# GCDH Glutaryl-CoA dehydrogenase, mitochondrial, Equus caballus

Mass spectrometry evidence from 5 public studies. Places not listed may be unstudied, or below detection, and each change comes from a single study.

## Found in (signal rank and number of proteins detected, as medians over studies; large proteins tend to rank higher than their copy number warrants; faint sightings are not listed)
left atrium — rank 320 of 3100 (3 studies, 300 to 560)
left ventricle — rank 410 of 3600 (2 studies, 270 to 540)
right atrium — rank 450 of 3900 (2 studies, 270 to 630)
right ventricle — rank 560 of 4600 (1 study)
superficial digital flexor tendon — rank 1400 of 4600 (1 study)
common digital extensor tendon — rank 1400 of 3800 (1 study)
deep digital flexor tendon — rank 1500 of 3900 (1 study)
endometrium — rank 1300 of 2000 (1 study)